zraR – Transcriptional regulatory protein ZraR, Escherichia coli

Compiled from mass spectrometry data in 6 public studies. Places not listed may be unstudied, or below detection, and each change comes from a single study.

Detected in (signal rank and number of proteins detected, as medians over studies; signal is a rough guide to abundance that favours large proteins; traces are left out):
cultured cells (Escherichia coli with Escherichia virus T7)  no. 1700 of 2700 (1 study)
cultured cells  no. 1600 of 2400 (4 studies, 800 to 1600)

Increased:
5x rnpA49 amplification vs rnpA49 parent, both at 30 C — Escherichia coli K-12 MG1655 cultures — 1.4x (n=2)